Bos taurus FKBP7 – Peptidylprolyl isomerase [A6QPJ6]

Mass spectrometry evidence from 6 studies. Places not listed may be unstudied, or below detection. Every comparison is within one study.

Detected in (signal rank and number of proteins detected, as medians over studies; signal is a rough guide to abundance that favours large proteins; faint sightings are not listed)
* testis; no. 180 of 4400 (1 study)
* granulosa cells; no. 600 of 4100 (1 study)
* corpus luteum; no. 810 of 1700 (1 study)
* myoblasts; no. 1400 of 4800 (1 study)
* cumulus cells; no. 1300 of 2100 (1 study)
* kidney; no. 3500 of 5200 (1 study)

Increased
* primary bovine myoblast lines derived from skeletal muscle and expanded in culture; conventional differentiation medium vs undifferentiated myoblasts in myoblast medium: 2.6-fold (n=2)